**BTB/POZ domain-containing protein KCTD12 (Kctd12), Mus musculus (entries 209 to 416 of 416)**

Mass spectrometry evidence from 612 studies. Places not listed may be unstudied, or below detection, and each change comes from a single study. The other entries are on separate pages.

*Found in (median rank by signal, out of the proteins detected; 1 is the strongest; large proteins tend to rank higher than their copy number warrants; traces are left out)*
  heart left ventricle  #2400 of 4700 (2 studies, 2300 to 2500)
  right atrium  #2600 of 5500 (2 studies, 2400 to 2900)
  bEnd.3 cells  #2600 of 5300 (2 studies, 2300 to 2900)
  RAW264.7 cells (Mus musculus with Streptococcus suis)  #1900 of 2800 (1 study)
  colon epithelial cells  #2500 of 4700 (3 studies, 2100 to 3300)
  lens  #2000 of 3100 (2 studies)
  posterior presomitic mesoderm  #3100 of 7400 (1 study)
  retina  #2500 of 4600 (8 studies, middle half 2200 to 2900)
  head  #2800 of 5800 (1 study)
  soleus muscle  #2600 of 4600 (4 studies, 1200 to 3100)
  CD4+ T cells  #3300 of 7100 (5 studies, 2900 to 5200)
  osteoclasts  #2300 of 3400 (1 study)
  cardiomyocytes  #3000 of 5800 (2 studies, 2400 to 3600)
  neural stem cells  #3200 of 6500 (2 studies, 1900 to 4500)
  small intestine epithelium  #2600 of 4200 (2 studies, 1900 to 3300)
  spinal cord stem cell cultures  #2900 of 4900 (1 study)
  CD8+ T cells  #3400 of 6900 (8 studies, middle half 2400 to 4100)
  activated CD4+ T cells  #2800 of 4400 (1 study)
  somites  #3600 of 7500 (1 study)
  gastric epithelial cells  #2800 of 4400 (1 study)
  Th2 cells  #3600 of 7100 (1 study)
  anterior presomitic mesoderm  #3800 of 7500 (1 study)
  colon epithelium (Mus musculus with Citrobacter rodentium)  #3500 of 6300 (1 study)
  naive CD4+ T cells  #3000 of 4500 (1 study)
  Hoxb8-derived macrophages  #2900 of 4300 (1 study)
  N9 microglia  #3600 of 6300 (1 study)
  round spermatids  #3300 of 5200 (1 study)
  skin fibroblasts  #3300 of 5400 (1 study)
  cytotoxic T cells  #3900 of 6800 (3 studies, 2800 to 4200)
  leukemia stem cells  #3800 of 6100 (2 studies, 2000 to 5500)
  activated splenocytes  #3400 of 5000 (1 study)
  pericytes  #3500 of 5000 (1 study)
  T cells  #4100 of 6500 (2 studies, 3700 to 4600)
  primary myoblasts  #4000 of 6000 (1 study)
  hippocampal graft (Homo sapiens with Mus musculus)  #4800 of 7600 (1 study)
  hepatoma cells  #5100 of 8600 (1 study)

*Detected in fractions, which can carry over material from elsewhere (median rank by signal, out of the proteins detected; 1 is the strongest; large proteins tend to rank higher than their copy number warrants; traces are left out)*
  bone marrow, cytoplasm  #200 of 7300 (1 study)
  bone marrow neutrophils, neutrophil extracellular traps  #170 of 4600 (1 study)
  bone marrow neutrophils, neutrophil extracellular traps (Mus musculus with SFTS virus)  #220 of 4200 (1 study)
  brain and spinal cord, myelin  #290 of 4400 (1 study)
  brain microvessels, microvascular fragments  #490 of 9100 (1 study)
  gonadal white adipocytes, culture medium  #450 of 6900 (1 study)
  cerebellum, synaptic membranes  #310 of 3000 (1 study)
  bone marrow-derived macrophages, extracellular vesicles  #200 of 830 (1 study)
  cortical neuron neurites, neurites  #550 of 4500 (1 study)
  striatum, synaptosomes  #740 of 7800 (1 study)
  hippocampus, synaptosomes  #620 of 4900 (4 studies, 490 to 1200)
  hippocampus, FACS-sorted mossy fiber synaptosomes  #440 of 2400 (1 study)
  lung, extracellular vesicles  #470 of 2600 (1 study)
  hippocampus, synaptic membranes  #490 of 2900 (1 study)
  frontal cortex, synaptosomes  #550 of 3100 (1 study)
  brain, extracellular vesicles  #610 of 3700 (1 study)
  bone marrow, membranes  #930 of 8500 (1 study)
  cortical neuron soma, soma  #780 of 5800 (1 study)
  hippocampus, cytosol  #920 of 7800 (1 study)
  hippocampus, P2 membrane fraction  #600 of 2900 (1 study)
  pancreas, soluble fraction  #720 of 4000 (1 study)
  striatum synaptosomes, synaptosomes  #660 of 2500 (1 study)
  cortical cultures, culture medium (Mus musculus with Human alphaherpesvirus 1)  #680 of 2600 (1 study)
  cerebral cortex, synaptosomes  #1100 of 6400 (2 studies, 880 to 1300)
  brain, membranes  #880 of 4000 (2 studies, 720 to 1000)
  liver, extracellular matrix  #770 of 2800 (1 study)
  prefrontal cortex, synaptic membranes  #830 of 3100 (1 study)
  brain, synaptoneurosomes  #1000 of 4300 (1 study)
  cerebral cortex, cytosol  #1500 of 8200 (1 study)
  inferior colliculus, synaptosome-enriched P2 fraction  #1300 of 4700 (1 study)
  lung, nuclear extract  #1800 of 7400 (1 study)
  liver, cytoplasm  #1900 of 6600 (1 study)
  cerebral cortex, synaptoneurosomes  #2200 of 8600 (1 study)

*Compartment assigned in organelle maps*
  cytosol (UniProt gives presynaptic cell membrane and postsynaptic cell membrane)  RAW264.7 cells
  plasma membrane  cortical neurons

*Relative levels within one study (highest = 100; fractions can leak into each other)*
  glomerular endothelial cells 100, mesangial cells 2, podocytes 2
  spleen 100, lung 23, thymus 12
  microglia 100, cultured microglia 42, BV-2 cells 3
  cerebellum 100, hippocampus 64, cerebral cortex 38
  brain 100, kidney 58, liver 42
  bone marrow 100, subcutaneous white adipose tissue 97, spleen 84, brain 82, down to heart 19
  cerebellum 100, olfactory bulb 58, hippocampus 57, septum 43, down to tectum 26

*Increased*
  Myc knockout vs control [splenic follicular B cells from mice, sorted and activated in culture with anti-IgM and IL-4 for 24 h]: 1.6x (n=3)
  Stab1 knockout vs Stab1 wild type, both on ApoE knockout background [blood plasma of ApoE knockout mice]: 2.9x (n=5)
  Compound 27 Elovl1 inhibitor (5 days) vs vehicle [cytoplasmic fraction of bone marrow cells from INR leukemic mice co-cultured with bone marrow endothelial cells]: 2.2x (n=3)
  M1 polarisation vs M0, c-Rel knockout macrophages [conditioned medium (secretome) of cultured c-Rel knockout mouse bone marrow-derived macrophages]: 1.6x (n=4)
  LPS (10 ng/ml, 24 h) vs untreated [bone marrow-derived macrophages differentiated in vitro with M-CSF from C57BL/6J mice]: 2x (n=4)
  amyloid plaques of APPPS1-21 mice vs regions of non-transgenic littermates [laser-microdissected brain tissue regions of mice]: 2.2x (n=6)
  germline Ucp1 knockout vs wild type [brown adipose tissue of adult mice]: 1.3x (n=8)
  high-fat diet vs normal chow diet [interscapular brown adipose tissue of mice]: 1.5x (n=4)
  12 weeks high-fat diet vs chow diet, in wild type [brown adipose tissue of mice]: 1.5x (n=4)
  Dot1l knockout vs wild type [mouse CD8 T cells activated and expanded in culture for 8 days]: 3.3x (n=4)
  SGC-0946 vs DMSO [mouse CD8 T cells activated and expanded in culture for 8 days]: 3.2x (n=4)
  neonatal vs normal-hearing adult [cochleae of male BALB/c mice vs cochleae of adult male BALB/c mice]: 2.6x (n=3)
  lysolecithin lesion at 7 dpi vs no injection [corpus callosum of mice]: 2.5x (n=4)
  lysolecithin lesion at 14 dpi vs no injection [corpus callosum of mice]: 3.1x (n=5)
  Ctu1 knockout vs control, both DMSO [mouse EPP2 pancreatic cancer cells with doxycycline-induced Cas9]: 2x (n=5)
  Elp3 knockout vs control, both DMSO [mouse EPP2 pancreatic cancer cells with doxycycline-induced Cas9]: 3.7x (n=5)
  50 nM rapamycin (40 h) vs DMSO in control cells [mouse EPP2 pancreatic cancer cells with doxycycline-induced Cas9]: 2.6x (n=5)
  Elp3 knockout vs control, both with 50 nM rapamycin [mouse EPP2 pancreatic cancer cells with doxycycline-induced Cas9]: 1.8x (n=5)
  50 nM rapamycin (40 h) vs DMSO in Ctu1 knockout cells [mouse EPP2 pancreatic cancer cells with doxycycline-induced Cas9]: 1.6x (n=5)
  heterozygous Chchd10 mutant knock-in vs wild type [heart tissue of mice]: 1.5x (n=4)
  day 4 neutrophils vs day 0 progenitors, control cells [neutrophils differentiated from mouse Hoxb8 cells for 4 days vs mouse Hoxb8 cell-derived progenitors, before differentiation]: 5.3x (n=3)
  LPS (24 h) vs untreated, in wild type cells [immortalized adult-derived mouse microglial (IMG) cells]: 1.9x (n=3)
  Pam3CSK4 (100 ng/mL, 6 h) vs untreated [immortalized bone-marrow-derived macrophages from mice]: 4x (n=3)
  extracellular Kdo2-lipid A (1 ng/mL, 24 h) vs untreated [immortalized bone-marrow-derived macrophages from mice]: 2.2x (n=3)
  transfected Kdo2-lipid A (1 ng/mL, 24 h) vs untreated [immortalized bone-marrow-derived macrophages from mice]: 1.9x (n=3)
  Pam3CSK4 priming then transfected Kdo2-lipid A vs untreated [immortalized bone-marrow-derived macrophages from mice]: 5.4x (n=3)
  Pam3CSK4 priming then transfected lipid IVa vs untreated [immortalized bone-marrow-derived macrophages from mice]: 3.2x (n=3)
  LPS (24 h) vs untreated [immortalized mouse macrophages (wild type)]: 1.7x (n=3)
  LPS (6 h) vs untreated, in MARCKS knockout cells [immortalized mouse macrophages with CRISPR MARCKS knockout]: 1.7x (n=3)
  LPS (24 h) vs untreated, in MARCKS knockout cells [immortalized mouse macrophages with CRISPR MARCKS knockout]: 2.1x (n=3)
  differentiated enterocyte-like state (Wnt inhibition with IWP-2) vs crypt-like state (Wnt stimulation with CHIR99021) [mini-gut organoids grown from mouse Lgr5+ intestinal stem cells in Matrigel]: quantified only in differentiated (n=3)
  differentiated (Wnt inhibition, IWP-2) vs crypt-like (Wnt stimulation, CHIR99021) [mini-gut organoids grown in Matrigel from mouse Lgr5+ intestinal stem cells]: quantified only in Differentiated (n=3)
  Foxn1 overexpression vs GFP control, both in hypoxia [cultured mouse keratinocytes co-cultured with dermal fibroblasts]: 1.7x
  unilateral ureteral obstruction vs sham operation [kidney of adult mice]: 7.4x (n=5)
  postnatal day 30 vs postnatal day 1, wild type [whole lenses of postnatal day 30 C57BL/6J mice vs whole lenses of postnatal day 1 C57BL/6J mice]: 2.4x (n=3)
  AML1-ETO-driven vs MLL-AF9-driven leukemia [leukemia stem cell-enriched GFP+Kit+ bone marrow cells from mice transplanted with LSK cells transduced with an oncogene]: 3.3x (n=4)
  Slc6a6 (TauT) knockout vs wild type [Lin-negative leukemia stem cells sorted from spleens of leukemic mice]: 2.2x (n=5)
  CDAHFD vs regular chow [liver of mice]: 1.9x (n=6)
  hepatocyte Tsc1 knockout with RagA GTP vs wild type [livers of adult female mice after 24 h fasting]: 1.3x (n=4)
  advanced NASH (fibrotic) vs normal [liver of mice]: 2.6x (n=8)
  high-fat diet vs regular chow diet, 3 months [liver of Ldlr-deficient mice]: 3.2x (n=6)
  high-fat diet vs regular chow diet, 6 months [liver of Ldlr-deficient mice]: 3.8x (n=6)
  liver-specific Lonp1 knockout vs wild type [liver of mice]: 1.6x (n=3)
  C26 tumour-bearing cachexia vs PBS control, both vehicle-treated [liver of adult male CD2F1 mice]: 1.6x (n=4)
  fast food-mimicking diet vs low-fat diet, both at 22 °C for 16 weeks [liver of adult male mice]: 1.8x (n=6)
  fast food-mimicking diet vs low-fat diet, both at 22 °C for 24 weeks [liver of adult male mice]: 2x (n=6)
  Neisseria OMVs (50 µg/mL, 24 h) vs PBS [mouse macrophages in culture]: 1.8x (n=3)
  E15.5 vs E14 [neocortex lysate of CD-1 mice]: 3.5x (n=3)
  E17 vs E15.5 [polysome fraction from neocortex of CD-1 mice]: 1.7x (n=3)
  IFN-γ and LPS (24 h) vs untreated [mouse RAW264.7 macrophage cell line]: 3.9x (n=3, technical repeats)
  LPS vs untreated, in ROSA control knockout cells [RAW264.7-Dox-Cas9 mouse macrophage cells with Cas9 induced by doxycycline]: 5x (n=3)
  imiquimod with vehicle gel vs vehicle gel only [back skin of adult mice]: 1.8x (n=6)
  4 weeks vs 1 week of age [spleen of C57BL/6J mice]: 1.7x (n=10)
  smooth muscle-specific LRP1 knockout vs wild type [superior mesenteric artery of 14-week-old mice]: 2.8x (n=4)
  high-fat diet vs control diet [visceral white adipose tissue of adult male C57BL/6 mice]: 1.6x (n=6)

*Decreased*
  LPS + IL-4 stimulation vs naive [primary B cells from mouse lymph nodes, activated in culture]: 2.8x (n=3)
  activated vs naive [primary B cells from mouse lymph nodes]: 2.1x (n=3)
  LPS and IL-4 (24 h) vs naive [CD19+ B cells sorted from lymph nodes of adult C57BL/6 mice]: 2.5x (n=3)
  TLR9 ligand added vs none, in wild-type B cells stimulated with anti-IgM and anti-CD40 [splenic CD23+ B cells from mice, purified and stimulated in vitro]: 5x (n=4)
  TLR9 ligand added vs none, in Rock1 knockout B cells stimulated with anti-IgM and anti-CD40 [splenic CD23+ B cells from mice, purified and stimulated in vitro]: 5x (n=4)
  anti-CD40 + IL-4 (40 h) vs naive [B cells purified from lymph nodes of adult C57BL/6 mice]: 5.9x (n=3)
  anti-IgM (40 h) vs naive [B cells purified from lymph nodes of adult C57BL/6 mice]: 2.9x (n=3)
  anti-IgM + anti-CD40 (40 h) vs naive [B cells purified from lymph nodes of adult C57BL/6 mice]: 4x (n=3)
  anti-IgM + anti-CD40 + IL-4 (40 h) vs naive [B cells purified from lymph nodes of adult C57BL/6 mice]: 10x (n=3)
  anti-IgM + IL-4 (40 h) vs naive [B cells purified from lymph nodes of adult C57BL/6 mice]: 8.4x (n=3)
  H. pylori gavage (4 weeks) vs water gavage [serum of mice]: 4.9x (n=6)
  LPS plus dexamethasone vs LPS alone (24 h) [bone marrow-derived macrophages differentiated in vitro with M-CSF from C57BL/6J mice]: 1.7x (n=4)
  chronic inflammation vs control, in CD11b-low precursors [Ly6C-high CD11b-low monocytes (homeostatic osteoclast precursors) sorted from bone marrow of mice]: 1.5x (n=4)
  Candida albicans infection (5 days) vs PBS injection [flow-sorted bone marrow neutrophils of adult mice]: 1.6x (n=3)
  Lamp2a knockout vs wild type [cortex and hippocampus of mouse brain]: 1.5x (n=3)
  CD3/CD28 activation for 48 h vs non-stimulated, empty vector [primary CD4+ T cells from mice transduced with an empty vector]: 1.9x (n=4)
  CD3/CD28 stimulation for 48 h vs not stimulated, Foxk1 knockout [CD8+ T cells from wild-type mice]: 3.7x (n=4)
  wild-type C. rodentium-attached cells (6 dpi) vs uninfected [EpCAM+ colonic epithelial cells sorted from distal colon of C57BL/6 mice]: 2x (n=3)
  CRM12 C. rodentium-attached cells (6 dpi) vs uninfected [EpCAM+ colonic epithelial cells sorted from distal colon of C57BL/6 mice]: 2x (n=3)
  interleukin-4 (24 h) vs untreated, in Kdm5b knockout cells [immortalized adult-derived mouse microglial (IMG) cells]: 1.6x (n=3)
  extracellular lipid IVa vs extracellular Kdo2-lipid A (1 ng/mL, 24 h) [immortalized bone-marrow-derived macrophages from mice]: 1.9x (n=3)
  wild-type Citrobacter rodentium infection vs uninfected [intestinal epithelial cells isolated from the colon of mice]: 1.8x (n=2)
  HPRT1 DsiRNA lipid nanoparticles vs no lipid nanoparticles, LDLR knockout [liver of mice]: 2.7x (n=3)
  4 weeks vs 1 week of age [liver of C57BL/6J mice]: 2.3x (n=10)
  APP NL-G-F knock-in vs wild type, 12 months old [CD11b-positive microglia isolated from cerebrum of mice]: 1.5x (n=3)
  24 h 2D culture of primary hepatocytes vs whole liver [primary hepatocytes isolated from liver of adult male C57BL/6NTac mice and 2D-cultured vs liver of adult male C57BL/6NTac mice]: quantified only in Liver (n=8)
  cold (5 °C) vs thermoneutral (30 °C), 3 weeks [subcutaneous white adipose tissue of male C57BL/6J mice]: 1.6x (n=5)

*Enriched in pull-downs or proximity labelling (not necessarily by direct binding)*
  TurboID pull-down vs general negative control [TurboID streptavidin pull-downs from mouse embryonic fibroblast cells]: 8.4x (n=5)
  anti-SPOCD1 IP vs control rabbit serum IP, wild-type testes [immunoprecipitates from E16.5 foetal testes of mice]: quantified only in SPOCD1 IP wild-type (n=3)
  anti-SPOCD1 IP from K464A mutant testes vs control rabbit serum IP [immunoprecipitates from E16.5 foetal testes of mice]: quantified only in SPOCD1 IP K464A (n=3)

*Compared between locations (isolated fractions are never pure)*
  MoVes vs small EVs [extracellular vesicles from mouse 4T1 breast cancer cells]: 3.2x higher (n=3)
  MoVes vs large EVs [extracellular vesicles from mouse 4T1 breast cancer cells]: 3.3x higher (n=3)
  brain capillary fraction vs whole brain lysate [Mus musculus]: 2.2x lower (n=4)
  isolated brain endothelial cells vs full brain tissue [Mus musculus]: 1.5x higher (n=4)
  cerebellum vs frontal cortex [Mus musculus]: 3x higher (n=8)
  secretory progenitors and deep crypt secretory cells vs stem cells [Mus musculus]: quantified only in SecPDG (n=3)
  tuft cells vs secretory progenitors and deep crypt secretory cells [Mus musculus]: 14x higher (n=3)
  GFP-positive interneurons vs GFP-negative cells, both from sham mice [Mus musculus]: 16x lower (n=6)
  GFP-positive interneurons vs GFP-negative cells, both sham [Mus musculus]: 9.4x lower (n=6)
  cTECs vs mTECs [Mus musculus]: 2.9x lower (n=3)
  dorsal spinal cord vs dorsal root ganglia [Mus musculus]: 1.6x higher (n=6)
  hippocampus vs cerebral cortex [Mus musculus]: 2.1x higher (n=16)
  kidney vs brain [Mus musculus]: 1.7x lower (n=2)
  kidney vs liver, ZT4 [Mus musculus nuclear extract]: 3x higher (n=3)
  kidney vs liver, ZT7 [Mus musculus nuclear extract]: 2.8x higher (n=3)
  kidney vs liver, ZT10 [Mus musculus nuclear extract]: 3.2x higher (n=3)
  abscess vs cortex, 4 days post infection [Mus musculus]: 3.4x higher (n=3)
  abscess vs cortex, 10 days post infection [Mus musculus]: 5.7x higher (n=2)
  liver vs brain [Mus musculus]: 2.4x lower (n=2)
  lung vs kidney [Mus musculus]: quantified only in lung (n=3)
  lung vs liver, ZT7 [Mus musculus nuclear extract]: 8.6x higher (n=3)
  lung vs liver, ZT10 [Mus musculus nuclear extract]: 7.1x higher (n=3)
  mesangial cells vs endothelial cells [Mus musculus]: 42x lower (n=5)
  sorted mast cells vs total peritoneal exudate cells [Mus musculus]: 2.6x lower (n=6)
  pDC vs cDC1 [Mus musculus]: 3.3x higher (n=4)
  pDC vs cDC2 [Mus musculus]: 4.3x higher (n=4)
  podocytes vs endothelial cells [Mus musculus]: 49x lower (n=5)
  preCFU-E vs preMegE, both wild type [Mus musculus]: 4.7x lower (n=3)
  epithelial cell-enriched fraction vs whole jejunum tissue [Mus musculus]: 2.8x lower (n=9)
  thymus vs spleen [Mus musculus]: 9.9x lower (n=3)

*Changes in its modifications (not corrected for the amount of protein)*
  S153 phosphorylation (Q6WVG3): Fgfr2 lacking exon 18 fused to Bicc1 vs full-length Fgfr2 fused to Bicc1 [mouse NMuMG mammary epithelial cells stably expressing the indicated construct]: 3x higher (n=3)
  S178 phosphorylation (Q6WVG3): HBSS starvation (1 h) vs fed DMEM, in ULK1-re-expressing cells [ULK1/ULK2 double knockout mouse embryonic fibroblasts]: 2.3x lower (n=5)
  S178 phosphorylation (Q6WVG3): human ULK1 re-expression vs vector control, both starved in HBSS [ULK1/ULK2 double knockout mouse embryonic fibroblasts]: 5.8x lower (n=5)
  S187 phosphorylation (Q6WVG3): P301S (PS19) tauopathy model vs wild type [brain (anterior left hemisphere) of mice]: 1.6x higher (n=4)
  S187 phosphorylation (Q6WVG3): HBSS starvation (1 h) vs fed DMEM, in ULK1-re-expressing cells [ULK1/ULK2 double knockout mouse embryonic fibroblasts]: 1.8x lower (n=5)
  S187 phosphorylation (Q6WVG3): Fgfr2 lacking exon 18 vs full-length Fgfr2 [mouse NMuMG mammary epithelial cells stably expressing the indicated construct]: 1.5x lower (n=4)
  S189 phosphorylation (Q6WVG3): Fgfr2 lacking exon 18 fused to Bicc1 vs full-length Fgfr2 fused to Bicc1 [mouse NMuMG mammary epithelial cells stably expressing the indicated construct]: 1.6x higher (n=3)
  S200 phosphorylation (Q6WVG3): human ULK1 re-expression vs vector control, both starved in HBSS [ULK1/ULK2 double knockout mouse embryonic fibroblasts]: 9.5x lower (n=5)
  S202 phosphorylation (Q6WVG3): HBSS starvation (1 h) vs fed DMEM, in ULK1-re-expressing cells [ULK1/ULK2 double knockout mouse embryonic fibroblasts]: 3.8x lower (n=5)
  S202 phosphorylation (Q6WVG3): human ULK1 re-expression vs vector control, both starved in HBSS [ULK1/ULK2 double knockout mouse embryonic fibroblasts]: 7.1x lower (n=5)
  S202 phosphorylation (Q6WVG3): high KCl (56 mM, 5 min) vs low KCl (5.6 mM, 5 min) [cultured hippocampal neurons from mouse embryos (DIV21)]: 1.4x higher (n=4)
  S258 phosphorylation (Q6WVG3): HBSS starvation (1 h) vs fed DMEM, in ULK1-re-expressing cells [ULK1/ULK2 double knockout mouse embryonic fibroblasts]: 2.4x lower (n=5)
  Y119 phosphorylation (Q6WVG3): Fgfr2 lacking exon 18 fused to Bicc1 vs full-length Fgfr2 fused to Bicc1 [mouse NMuMG mammary epithelial cells stably expressing the indicated construct]: 2.8x higher (n=3)
  Y119 phosphotyrosine (Q6WVG3): Fgfr2 lacking exon 18 vs full-length Fgfr2 [mouse NMuMG mammary epithelial cells stably expressing the indicated construct]: 2.4x lower (n=3)
  Y211 phosphotyrosine (Q6WVG3): Fgfr2 lacking exon 18 vs full-length Fgfr2 [mouse NMuMG mammary epithelial cells stably expressing the indicated construct]: 2x lower (n=3)